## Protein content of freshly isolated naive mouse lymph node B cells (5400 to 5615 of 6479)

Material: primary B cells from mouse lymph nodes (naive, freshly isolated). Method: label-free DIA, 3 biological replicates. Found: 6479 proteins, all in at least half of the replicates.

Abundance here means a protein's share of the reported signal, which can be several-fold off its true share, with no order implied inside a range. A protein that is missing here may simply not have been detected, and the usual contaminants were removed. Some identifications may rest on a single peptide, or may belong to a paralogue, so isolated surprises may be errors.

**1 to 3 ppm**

| gene | protein id | name |
| --- | --- | --- |
| Abcb8 | Q9CXJ4 | Mitochondrial potassium channel ATP-binding subunit |
| Abcg3 | Q99P81 | ATP-binding cassette sub-family G member 3 |
| Abhd13 | Q80UX8 | Protein ABHD13 |
| Adat2 | Q6P6J0 | tRNA-specific adenosine deaminase 2 |
| Aebp2 | Q9Z248 | Zinc finger protein AEBP2 |
| Aff4 | Q9ESC8 | AF4/FMR2 family member 4 |
| Akt1s1 | Q9D1F4 | Proline-rich AKT1 substrate 1 |
| Alg3 | Q8K2A8 | Dol-P-Man:Man(5)GlcNAc(2)-PP-Dol alpha-1,3-mannosyltransferase |
| Ankrd27 | Q3UMR0 | Ankyrin repeat domain-containing protein 27 |
| Ap4m1 | Q9JKC7 | AP-4 complex subunit mu-1 |
| Atf7 | Q8R0S1 | Cyclic AMP-dependent transcription factor ATF-7 |
| Atg16l2 | Q6KAU8 | Protein Atg16l2 |
| Bahd1 | Q497V6 | Bromo adjacent homology domain-containing 1 protein |
| Bcl2l11 | O54918 | Bcl-2-like protein 11 |
| Bet1 | O35623 | BET1 homolog |
| Bpgm | P15327 | Bisphosphoglycerate mutase |
| Brf1 | Q8CFK2 | Transcription factor IIIB 90 kDa subunit |
| Btd | Q8CIF4 | Biotinidase |
| Btg1 | P62325 | Protein BTG1 |
| Calhm6 | Q8C9E8 | Calcium homeostasis modulator protein 6 |
| Cbx4 | O55187 | E3 SUMO-protein ligase CBX4 |
| Ccdc167 | Q9D162 | Coiled-coil domain-containing protein 167 |
| Ccdc174 | Q3U155 | Coiled-coil domain-containing protein 174 |
| Ccdc97 | Q9DBT3 | Coiled-coil domain-containing protein 97 |
| Ccs | Q9WU84 | Copper chaperone for superoxide dismutase |
| Cd209b | Q8CJ91 | CD209 antigen-like protein B |
| Cdc26 | Q99JP4 | Anaphase-promoting complex subunit CDC26 |
| Cep44 | Q5HZK1 | Centrosomal protein of 44 kDa |
| Cep97 | Q9CZ62 | Centrosomal protein of 97 kDa |
| Chchd1 | Q9CQA6 | Small ribosomal subunit protein mS37 |
| Chchd4 | Q8VEA4 | Mitochondrial intermembrane space import and assembly protein 40 |
| Chek2 | Q9Z265 | Serine/threonine-protein kinase Chk2 |
| Ciao2a | Q9DCL2 | Cytosolic iron-sulfur assembly component 2A |
| Cir1 | Q9DA19 | Corepressor interacting with RBPJ 1 |
| Clip2 | Q9Z0H8 | CAP-Gly domain-containing linker protein 2 |
| Clk2 | O35491 | Dual specificity protein kinase CLK2 |
| Clpb | Q60649 | Mitochondrial disaggregase |
| Cmc2 | Q8K199 | COX assembly mitochondrial protein 2 homolog |
| Cmss1 | Q9CZT6 | Protein CMSS1 |
| Coa3 | Q9D2R6 | Cytochrome c oxidase assembly factor 3 homolog, mitochondrial |
| Coa6 | Q8BGD8 | Cytochrome c oxidase assembly factor 6 homolog |
| Col18a1 | P39061 | Collagen alpha-1(XVIII) chain |
| Cox16 | Q9CR63 | Cytochrome c oxidase assembly protein COX16 homolog, mitochondrial |
| Cox7b | P56393 | Cytochrome c oxidase subunit 7B, mitochondrial |
| Cradd | O88843 | Death domain-containing protein CRADD |
| Ctdnep1 | Q3TP92 | CTD nuclear envelope phosphatase 1 |
| Cyb5d2 | Q5SSH8 | Neuferricin |
| Cyp39a1 | Q9JKJ9 | 24-hydroxycholesterol 7-alpha-hydroxylase |
| Ddx28 | Q9CWT6 | Probable ATP-dependent RNA helicase DDX28 |
| Dennd1a | Q8K382 | DENN domain-containing protein 1A |
| Dgat1 | Q9Z2A7 | Diacylglycerol O-acyltransferase 1 |
| Dgkd | E9PUQ8 | Diacylglycerol kinase delta |
| Dxo | O70348 | Decapping and exoribonuclease protein |
| Egln1 | Q91YE3 | Egl nine homolog 1 |
| Eogt | Q8BYW9 | EGF domain-specific O-linked N-acetylglucosamine transferase |
| Erc1 | Q99MI1 | ELKS/Rab6-interacting/CAST family member 1 |
| Erlec1 | Q8VEH8 | Endoplasmic reticulum lectin 1 |
| F8a1 | Q00558 | 40-kDa huntingtin-associated protein |
| Fam118b | Q8C569 | Protein FAM118B |
| Fam53c | Q8BXQ8 | Protein FAM53C |
| Foxj2 | Q9ES18 | Forkhead box protein J2 |
| Ftsj1 | Q8CBC7 | tRNA (cytidine(32)/guanosine(34)-2'-O)-methyltransferase |
| Fuca1 | Q99LJ1 | Tissue alpha-L-fucosidase |
| Galnt12 | Q8BGT9 | Polypeptide N-acetylgalactosaminyltransferase 12 |
| Ggact | Q923B0 | Gamma-glutamylaminecyclotransferase |
| Gpat4 | Q8K2C8 | Glycerol-3-phosphate acyltransferase 4 |
| Gpbp1 | Q6NXH3 | Vasculin |
| Gramd2b | Q6PEM6 | GRAM domain-containing protein 2B |
| Gse1 | Q3U3C9 | Genetic suppressor element 1 |
| Gxylt1 | Q3UHH8 | Glucoside xylosyltransferase 1 |
| H2-Q10 | P01898 | H-2 class I histocompatibility antigen, Q10 alpha chain |
| H2bc21 | Q64524 | Histone H2B type 2-E |
| Hells | Q60848 | Lymphocyte-specific helicase |
| Helz | Q6DFV5 | Probable helicase with zinc finger domain |
| Herc2 | Q4U2R1 | E3 ubiquitin-protein ligase HERC2 |
| Hsd17b7 | O88736 | 3-keto-steroid reductase/17-beta-hydroxysteroid dehydrogenase 7 |
| Icmt | Q9EQK7 | Protein-S-isoprenylcysteine O-methyltransferase |
| Icoslg | Q9JHJ8 | ICOS ligand |
| Il1rap | Q61730 | Interleukin-1 receptor accessory protein |
| Ino80b | Q99PT3 | INO80 complex subunit B |
| Isca1 | Q9D924 | Iron-sulfur cluster assembly 1 homolog, mitochondrial |
| Itgb1bp1 | O35671 | Integrin beta-1-binding protein 1 |
| Itpkc | Q7TS72 | Inositol-trisphosphate 3-kinase C |
| Jtb | O88824 | Protein JTB |
| Kbtbd2 | G3X9X1 | Kelch repeat and BTB domain-containing protein 2 |
| Kctd16 | Q5DTY9 | BTB/POZ domain-containing protein KCTD16 |
| Kdm4b | Q91VY5 | Lysine-specific demethylase 4B |
| Kifc1 | Q9QWT9 | Kinesin-like protein KIFC1 |
| Klhl36 | Q8R124 | Kelch-like protein 36 |
| Kmt5b | Q3U8K7 | Histone-lysine N-methyltransferase KMT5B |
| L3mbtl2 | P59178 | Lethal(3)malignant brain tumor-like protein 2 |
| Lat2 | Q9JHL0 | Linker for activation of T-cells family member 2 |
| Ldlrap1 | Q8C142 | Low density lipoprotein receptor adapter protein 1 |
| Lin54 | Q571G4 | Protein lin-54 homolog |
| Lrrc14 | Q8VC16 | Leucine-rich repeat-containing protein 14 |
| Lxn | P70202 | Latexin |
| Man1a2 | P39098 | Mannosyl-oligosaccharide 1,2-alpha-mannosidase IB |
| Man1b1 | A2AJ15 | Endoplasmic reticulum mannosyl-oligosaccharide 1,2-alpha-mannosidase |
| Map3k8 | Q07174 | Mitogen-activated protein kinase kinase kinase 8 |
| Mcee | Q9D1I5 | Methylmalonyl-CoA epimerase, mitochondrial |
| Mettl17 | Q3U2U7 | Ribosome assembly protein METTL17, mitochondrial |
| Mettl2 | Q8BMK1 | tRNA N(3)-cytidine methyltransferase METTL2 |
| Mettl23 | A2AA28 | Histone-arginine methyltransferase METTL23 |
| Mkrn2 | Q9ERV1 | E3 ubiquitin-protein ligase makorin-2 |
| Mplkip | Q9D011 | M-phase-specific PLK1-interacting protein |
| Mpnd | Q3TV65 | MPN domain-containing protein |
| Mrpl48 | Q8JZS9 | Large ribosomal subunit protein mL48 |
| Mrpl51 | Q9CPY1 | Large ribosomal subunit protein mL51 |
| Mrps18c | Q8R2L5 | Small ribosomal subunit protein bS18m |
| Mrps24 | Q9CQV5 | Small ribosomal subunit protein uS3m |
| Mrps33 | Q9D2R8 | Small ribosomal subunit protein mS33 |
| Mthfsd | Q3URQ7 | Methenyltetrahydrofolate synthase domain-containing protein |
| Mus81 | Q91ZJ0 | Structure-specific endonuclease subunit MUS81 |
| Mysm1 | Q69Z66 | Deubiquitinase MYSM1 |
| N4bp1 | Q6A037 | NEDD4-binding protein 1 |
| Naa20 | P61600 | N-alpha-acetyltransferase 20 |
| Nat9 | Q3UG98 | Alpha/beta-tubulin-N-acetyltransferase 9 |
| Nckipsd | Q9ESJ4 | NCK-interacting protein with SH3 domain |
| Ndufaf5 | A2APY7 | Arginine-hydroxylase NDUFAF5, mitochondrial |
| Ndufv3 | Q8BK30 | NADH dehydrogenase [ubiquinone] flavoprotein 3, mitochondrial |
| Nkiras2 | Q9CR56 | NF-kappa-B inhibitor-interacting Ras-like protein 2 |
| Nmnat3 | Q99JR6 | Nicotinamide/nicotinic acid mononucleotide adenylyltransferase 3 |
| Nr2c2ap | Q3TV70 | Nuclear receptor 2C2-associated protein |
| Nrbf2 | Q8VCQ3 | Nuclear receptor-binding factor 2 |
| Nufip1 | Q9QXX8 | FMR1-interacting protein NUFIP1 |
| Ormdl2 | Q9CQZ0 | ORM1-like protein 2 |
| Oxa1l | Q8BGA9 | Mitochondrial inner membrane protein OXA1L |
| P01662 | P01662 | Ig kappa chain V-III region ABPC 22/PC 9245 |
| Pagr1a | Q99L02 | PAXIP1-associated glutamate-rich protein 1A |
| Pam16 | Q9CQV1 | Mitochondrial import inner membrane translocase subunit TIM16 |
| Pdcd7 | Q9WTY1 | Programmed cell death protein 7 |
| Peak1 | Q69Z38 | Inactive tyrosine-protein kinase PEAK1 |
| Pgghg | Q8BP56 | Protein-glucosylgalactosylhydroxylysine glucosidase |
| Phkb | Q7TSH2 | Phosphorylase b kinase regulatory subunit beta |
| Pibf1 | E9Q6K3 | E9Q6Progesterone immunomodulatory binding factor 1 |
| Pigx | Q99LV7 | GPI alpha-1,4-mannosyltransferase I, stabilizing subunit |
| Pitpnm2 | Q6ZPQ6 | Membrane-associated phosphatidylinositol transfer protein 2 |
| Pla2g15 | Q8VEB4 | Lysosomal phospholipase A and acyltransferase |
| Plaat3 | Q8R3U1 | Phospholipase A and acyltransferase 3 |
| Plcb3 | P51432 | 1-phosphatidylinositol 4,5-bisphosphate phosphodiesterase beta-3 |
| Pms1 | Q8K119 | Q8PMS1 homolog 1, mismatch repair system component |
| Polr3k | Q9CQZ7 | DNA-directed RNA polymerase III subunit RPC10 |
| Polrmt | Q8BKF1 | DNA-directed RNA polymerase, mitochondrial |
| Pop5 | Q9DB28 | Ribonuclease P/MRP protein subunit POP5 |
| Prkag2 | Q91WG5 | 5'-AMP-activated protein kinase subunit gamma-2 |
| Prr5 | Q812A5 | Proline-rich protein 5 |
| Psen2 | Q61144 | Presenilin-2 |
| Psmb5 | O55234 | Proteasome subunit beta type-5 |
| Ptcd1 | Q8C2E4 | Pentatricopeptide repeat-containing protein 1, mitochondrial |
| Q8C708 | Q8C708 | Transmembrane protein C16orf54 homolog |
| Rab28 | Q99KL7 | Ras-related protein Rab-28 |
| Rab39a | Q8BHD0 | Ras-related protein Rab-39A |
| Rabac1 | Q9Z0S9 | Prenylated Rab acceptor protein 1 |
| Rabggtb | P53612 | Geranylgeranyl transferase type-2 subunit beta |
| Rad18 | Q9QXK2 | E3 ubiquitin-protein ligase RAD18 |
| Rb1cc1 | Q9ESK9 | RB1-inducible coiled-coil protein 1 |
| Rcc1l | Q9CYF5 | RCC1-like G exchanging factor-like protein |
| Resf1 | Q5DTW7 | Retroelement silencing factor 1 |
| Rfxank | Q9Z205 | DNA-binding protein RFXANK |
| Rgs3 | Q9DC04 | Regulator of G-protein signaling 3 |
| Rnf123 | Q5XPI3 | E3 ubiquitin-protein ligase RNF123 |
| Rpusd3 | Q14AI6 | Mitochondrial mRNA pseudouridine synthase Rpusd3 |
| Rsrc1 | Q9DBU6 | Serine/Arginine-related protein 53 |
| Rusf1 | Q91W34 | RUS family member 1 |
| Rwdd4 | Q9CPR1 | RWD domain-containing protein 4 |
| Scd4 | Q6T707 | Stearoyl-CoA desaturase 4 |
| Senp6 | Q6P7W0 | Sentrin-specific protease 6 |
| Serhl | Q9EPB5 | Serine hydrolase-like protein |
| Shpk | Q9D5J6 | Sedoheptulokinase |
| Slamf7 | Q8BHK6 | SLAM family member 7 |
| Slc25a17 | O70579 | Peroxisomal membrane protein PMP34 |
| Slc25a35 | Q5SWT3 | Solute carrier family 25 member 35 |
| Slc7a1 | Q09143 | High affinity cationic amino acid transporter 1 |
| Smyd3 | Q9CWR2 | Histone-lysine N-methyltransferase SMYD3 |
| Snx18 | Q91ZR2 | Sorting nexin-18 |
| Spp2 | Q8K1I3 | Secreted phosphoprotein 24 |
| Srr | Q9QZX7 | Serine racemase |
| Strada | Q3UUJ4 | STE20-related kinase adapter protein alpha |
| Stx17 | Q9D0I4 | Syntaxin-17 |
| Supt7l | Q9CZV5 | STAGA complex 65 subunit gamma |
| Taf11 | Q99JX1 | Transcription initiation factor TFIID subunit 11 |
| Taf12 | Q8VE65 | Transcription initiation factor TFIID subunit 12 |
| Taf1b | P97358 | TATA box-binding protein-associated factor RNA polymerase I subunit B |
| Tarbp1 | E9Q368 | tRNA (guanosine(18)-2'-O)-methyltransferase TARBP1 |
| Tbc1d22b | Q80VE5 | Q80TBC1 domain family, member 22B |
| Tcf3 | P15806 | Transcription factor E2-alpha |
| Tmco4 | Q91WU4 | Transmembrane and coiled-coil domain-containing protein 4 |
| Tmem120a | Q8C1E7 | Transmembrane protein 120A |
| Tmem134 | Q8R0J4 | Transmembrane protein 134 |
| Tmem175 | Q9CXY1 | Endosomal/lysosomal proton channel TMEM175 |
| Tmem179b | Q9CY24 | Transmembrane protein 179B |
| Tmem222 | Q8BVA2 | Transmembrane protein 222 |
| Tmem230 | Q8CIB6 | Transmembrane protein 230 |
| Tmem41b | Q8K1A5 | Transmembrane protein 41B |
| Tns3 | Q5SSZ5 | Tensin-3 |
| Tom1l2 | Q5SRX1 | TOM1-like protein 2 |
| Tpmt | O55060 | Thiopurine S-methyltransferase |
| Tpst1 | O70281 | Protein-tyrosine sulfotransferase 1 |
| Trappc2 | Q9CQP2 | Trafficking protein particle complex subunit 2 |
| Trpc4ap | Q9JLV2 | Short transient receptor potential channel 4-associated protein |
| Ttc14 | Q9CSP9 | Tetratricopeptide repeat protein 14 |
| Tusc3 | Q8BTV1 | Dolichyl-diphosphooligosaccharide--protein glycosyltransferase subunit TUSC3 |
| Txndc15 | Q6P6J9 | Thioredoxin domain-containing protein 15 |
| Ucp1 | P12242 | Mitochondrial brown fat uncoupling protein 1 |
| Usp30 | Q3UN04 | Ubiquitin carboxyl-terminal hydrolase 30 |
| Uxt | Q9WTZ0 | Protein UXT |
| Vps26b | Q8C0E2 | Vacuolar protein sorting-associated protein 26B |
| Wdr41 | Q3UDP0 | WD repeat-containing protein 41 |
| Xiap | Q60989 | E3 ubiquitin-protein ligase XIAP |
| Xrcc4 | Q924T3 | DNA repair protein XRCC4 |
| Zc3h12c | Q5DTV4 | Probable ribonuclease ZC3H12C |
| Zcchc2 | Q69ZB8 | Zinc finger CCHC domain-containing protein 2 |
| Znf330 | Q922H9 | Zinc finger protein 330 |
| Znf48 | Q3US17 | Zinc finger protein 48 |
| Znf511 | Q6P0X2 | Zinc finger protein 511 |
| Znf687 | Q9D2D7 | Zinc finger protein 687 |